**Golgi integral membrane protein 4 (GOLIM4), Bos taurus**

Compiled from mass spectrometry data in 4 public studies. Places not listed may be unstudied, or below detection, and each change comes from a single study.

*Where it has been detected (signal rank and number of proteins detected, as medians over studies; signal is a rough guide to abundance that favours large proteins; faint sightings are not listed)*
- myoblasts — #1500 of 4800 (1 study)
- MDBK cells — #1600 of 3100 (1 study)
- testis — #1800 of 4400 (1 study)
- MDBK cells (Bos taurus with Caprine alphaherpesvirus 1) — #1700 of 3100 (1 study)
- kidney — #2700 of 5200 (1 study)